== Pseudomonas aeruginosa fdnH – Formate dehydrogenase iron-sulfur subunit ==

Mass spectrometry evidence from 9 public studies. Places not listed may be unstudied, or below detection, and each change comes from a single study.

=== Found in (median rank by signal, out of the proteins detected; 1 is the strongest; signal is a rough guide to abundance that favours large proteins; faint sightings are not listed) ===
• pellicle biofilm | rank 780 of 1800 (1 study)
• cultured cells | rank 1600 of 3300 (7 studies, 380 to 2300)
• cultured cells (Pseudomonas aeruginosa with Pseudomonas phage WCHPA-P1) | rank 1800 of 3400 (1 study)
• cultured cells (Pseudomonas aeruginosa with Pseudomonas phage phiKZ) | rank 2300 of 3300 (1 study)
• intracellular in epithelial cells (Pseudomonas aeruginosa with Homo sapiens) | rank 2600 of 4200 (1 study)

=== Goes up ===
• Pseudomonas aeruginosa clinical isolate LESB58 grown in cation-adjusted Mueller-Hinton broth | carbenicillin (4 h) vs untreated 4 h control | 2.2× (n=4)
• Pseudomonas aeruginosa cultured in LB medium to early stationary phase | oxaborole-resistant mutant 7 vs wild type | 1.8× (n=4)
• Pseudomonas aeruginosa cultured in LB medium to early stationary phase | oxaborole-resistant mutant 11 vs wild type | 2× (n=4)

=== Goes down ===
• Pseudomonas aeruginosa clinical isolate LESB58 grown in cation-adjusted Mueller-Hinton broth | hydrogen peroxide (2 h) vs untreated 2 h control | 1.7× (n=4)